Title: Danio rerio psma2a (Proteasome subunit alpha type) [Q4VBR8]

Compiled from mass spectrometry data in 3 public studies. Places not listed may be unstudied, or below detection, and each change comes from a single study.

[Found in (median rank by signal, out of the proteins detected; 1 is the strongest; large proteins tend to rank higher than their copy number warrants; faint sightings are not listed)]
  heart; #660 of 1200 (1 study)
  PAC2 cells; #1700 of 6400 (1 study)
  embryo; #2300 of 3800 (1 study)

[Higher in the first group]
  zebrafish PAC2 embryonic cell line cultured cells; day 18 (early stationary phase) vs day 7 (mid-exponential phase): 1.6-fold (n=3)